== Arabidopsis thaliana At5g52840 (Probable NADH dehydrogenase [ubiquinone] 1 alpha subcomplex subunit 5, mitochondrial) ==

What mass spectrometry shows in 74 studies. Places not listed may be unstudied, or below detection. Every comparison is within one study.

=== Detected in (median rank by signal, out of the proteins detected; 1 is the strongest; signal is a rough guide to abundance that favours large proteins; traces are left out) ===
  leaf trichomes  no. 54 of 940 (1 study)
  mature pollen  no. 370 of 3700 (1 study)
  cultured cells  no. 420 of 3500 (3 studies, 410 to 450)
  embryo  no. 360 of 1900 (1 study)
  leaf epidermis  no. 660 of 3700 (1 study)
  cell suspension culture  no. 780 of 4800 (1 study)
  seed  no. 440 of 1400 (3 studies, 420 to 1200)
  leaf epidermis (Arabidopsis thaliana with Fusarium graminearum)  no. 760 of 3600 (1 study)
  rosette  no. 710 of 2700 (4 studies, 350 to 1700)
  seedling  no. 870 of 3800 (21 studies, middle half 590 to 1200)
  dry seed  no. 780 of 2800 (1 study)
  leaf  no. 710 of 2300 (16 studies, middle half 470 to 860)
  whole plant  no. 1200 of 4600 (5 studies, 340 to 2600)
  root  no. 1400 of 5700 (6 studies, 450 to 4700)
  shoot  no. 1300 of 4100 (4 studies, 890 to 2200)
  seedling (Arabidopsis thaliana with Actinacidiphila cocklensis)  no. 1500 of 2400 (1 study)
  seedling (Arabidopsis thaliana with Actinacidiphila bryophytorum)  no. 1600 of 2400 (1 study)

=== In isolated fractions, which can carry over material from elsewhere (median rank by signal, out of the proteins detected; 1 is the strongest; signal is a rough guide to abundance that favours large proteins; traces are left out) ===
  root, plasma membrane  no. 79 of 4800 (1 study)
  hypocotyl, membranes  no. 74 of 910 (1 study)
  pollen, mitochondria  no. 82 of 880 (1 study)
  leaf, membranes  no. 180 of 2600 (1 study)
  chloroplasts  no. 380 of 3700 (1 study)
  leaf, thylakoid membranes  no. 350 of 2000 (1 study)
  cell suspension culture, soluble fraction  no. 640 of 6000 (1 study)
  seed, monosomes  no. 720 of 6300 (1 study)
  seed, polysomes  no. 660 of 5300 (1 study)
  leaf, cell wall  no. 520 of 2300 (1 study)
  inflorescence, nuclei-enriched extract  no. 760 of 3200 (1 study)

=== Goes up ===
  pNHP1 line vs wild type, in leaves of 28-day-old Arabidopsis thaliana plants: 2.2-fold (n=3)
  pNHP2 line vs wild type, in leaves of 28-day-old Arabidopsis thaliana plants: 2.1-fold (n=3)
  imbibed (48 h) vs after-ripened seeds, monosomal fraction, in seeds of Arabidopsis thaliana accession Cvi-0: 2.2-fold (n=3)

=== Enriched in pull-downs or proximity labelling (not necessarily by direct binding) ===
  IMTACT affinity-purified vs crude mitochondrial fraction, flower buds, in mitochondria from flower buds of Arabidopsis thaliana expressing the IMTACT construct: 3.7-fold (n=4)
  GFP-AGO1 pull-down vs Col-0 (no GFP) control pull-down, both after 1 h at 37°C, in anti-GFP pull-downs from Arabidopsis thaliana seedlings: 9.7-fold (n=4)